# Saccharomyces cerevisiae CKA2 (Casein kinase II subunit alpha') [P19454]

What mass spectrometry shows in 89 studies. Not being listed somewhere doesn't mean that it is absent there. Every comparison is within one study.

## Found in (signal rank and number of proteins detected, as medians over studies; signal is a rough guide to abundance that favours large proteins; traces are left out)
cultured cells — rank 880 of 3200 (76 studies, middle half 720 to 1100)
meiotic cells — rank 890 of 2600 (1 study)
colonies — rank 1600 of 2500 (1 study)

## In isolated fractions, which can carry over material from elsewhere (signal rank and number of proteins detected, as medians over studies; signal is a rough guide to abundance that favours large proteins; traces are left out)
cultured cells, 78,000 g pellet — rank 420 of 2800 (1 study)
cultured cells, chromatin — rank 600 of 4300 (2 studies, 520 to 680)
cultured cells, 24,000 g pellet — rank 570 of 3400 (1 study)
cultured cells, 12,000 g pellet — rank 620 of 3600 (1 study)
cultured cells, crude membranes — rank 620 of 3500 (1 study)
cultured cells, soluble fraction — rank 570 of 2700 (1 study)
cultured cells, ribosomes — rank 480 of 1900 (1 study)
cultured cells, 6,000 g pellet — rank 730 of 4000 (1 study)
cultured cells, nucleus — rank 700 of 3400 (1 study)
cultured cells, vacuoles — rank 580 of 2000 (1 study)
cultured cells, cytosol — rank 710 of 2600 (1 study)
cultured cells, mitochondria — rank 820 of 3500 (2 studies, 730 to 920)
cultured cells, carbonate-washed membranes — rank 820 of 2900 (1 study)
cultured cells, insoluble fraction — rank 920 of 3200 (1 study)
cultured cells, 3,000 g pellet — rank 1100 of 3900 (1 study)

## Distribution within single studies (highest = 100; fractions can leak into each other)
fractions of cultured cells: ER membranes, Rtn1 immunoisolation 100, crude membranes 62, whole 52, carbonate-washed membranes 50

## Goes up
nitrogen limitation (C/N 30) vs carbon limitation [Saccharomyces cerevisiae chemostat cultures at dilution rate 0.2 per hour]: 1.5-fold (n=2)
nitrogen limitation (C/N 50) vs carbon limitation [Saccharomyces cerevisiae chemostat cultures at dilution rate 0.2 per hour]: 1.8-fold (n=2)
0.45 mM H2O2 (15 min) vs untreated, monosome fraction [sucrose gradient fractions of formaldehyde-crosslinked cytoplasmic extracts from Saccharomyces cerevisiae BY4741 cells]: 2.4-fold (n=4)

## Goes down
42 °C for 30 min vs 25 °C, Hsf1-depleted Msn2/4-deleted cells [Saccharomyces cerevisiae anchor-away strain cells]: 1.6-fold (n=3)

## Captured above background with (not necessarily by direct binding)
telomeric DNA bait vs control DNA bait pull-down [pull-downs with DNA baits from soluble protein extracts of wild-type Saccharomyces cerevisiae cells]: 2-fold (n=4)
Pab1-TAP pull-down vs total extract [TAP-tag purifications from Saccharomyces cerevisiae cells vs total protein extract of Saccharomyces cerevisiae cells]: 6-fold (n=3)
Pat1-TAP pull-down vs total extract [TAP-tag purifications from Saccharomyces cerevisiae cells vs total protein extract of Saccharomyces cerevisiae cells]: 5.8-fold (n=3)
GFP-Psf2 pull-down vs untagged control, S phase [anti-GFP pull-downs from Saccharomyces cerevisiae cells]: 2.2-fold (n=3)
Utp18-GFP pull-down vs GFP alone, both with empty vector [GFP-Trap pull-downs from baker's yeast cells]: 470-fold (n=4)
Utp18-GFP pull-down vs GFP alone, both with b2-DHFR clogger induced [GFP-Trap pull-downs from baker's yeast cells]: 190-fold (n=4)

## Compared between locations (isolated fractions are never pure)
pellet vs supernatant fraction, unstressed [high-speed sedimentation fractions of cross-linked lysate of Saccharomyces cerevisiae cells expressing Myc-tagged Tpk3]: 2.3-fold higher (n=3)
Elo3-isolated ER membranes vs whole cell lysate [Saccharomyces cerevisiae cells expressing Elo3 bait grown in SCD complete medium]: 3.6-fold lower (n=3)
Rtn1-isolated ER membranes vs whole cell lysate [Saccharomyces cerevisiae cells expressing Rtn1 bait grown in SCD complete medium]: 3.9-fold lower (n=3)